**Liver bile acids in mice with a hepatocyte TCF7L2 DNA-binding domain deletion on a choline-deficient high-fat diet**

TCF7L2 mediates Wnt/beta-catenin-driven transcription in pericentral (zone 3) hepatocytes, where the key enzymes of bile acid synthesis from cholesterol are expressed. Mice lacking exon 11 of Tcf7l2, which encodes part of the DNA-binding domain, specifically in hepatocytes were compared with floxed controls after both were fed a choline-deficient, amino acid-defined high-fat diet for eight weeks. Liver bile acids were quantified by targeted LC-MS/MS.

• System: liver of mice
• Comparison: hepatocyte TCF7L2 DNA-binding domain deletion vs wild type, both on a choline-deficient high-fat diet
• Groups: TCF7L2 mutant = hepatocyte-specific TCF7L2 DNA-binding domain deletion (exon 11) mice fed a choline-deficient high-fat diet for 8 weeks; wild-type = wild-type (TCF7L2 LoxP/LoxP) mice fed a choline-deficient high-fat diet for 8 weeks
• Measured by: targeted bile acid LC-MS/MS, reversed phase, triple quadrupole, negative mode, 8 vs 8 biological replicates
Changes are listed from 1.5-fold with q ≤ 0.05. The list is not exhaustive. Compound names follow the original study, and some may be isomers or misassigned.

Of 12 compounds tested, none was higher and 4 lower in “TCF7L2 mutant” than in “wild-type”.

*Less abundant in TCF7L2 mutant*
• Taurodeoxycholic acid; 2.4×
• Taurochenodeoxycholic acid; 2.4×
• Tauro-beta-muricholic acid; 2.1×
• alpha-Muricholic acid; 1.5×

All bile acids that changed were lower in the mutant livers, including taurine conjugates of the primary bile acids chenodeoxycholic and beta-muricholic acid as well as alpha-muricholic acid. Taurodeoxycholic acid, a secondary bile acid that reaches the liver from the gut, was also lower. The diet itself causes steatohepatitis, so these livers are not healthy tissue.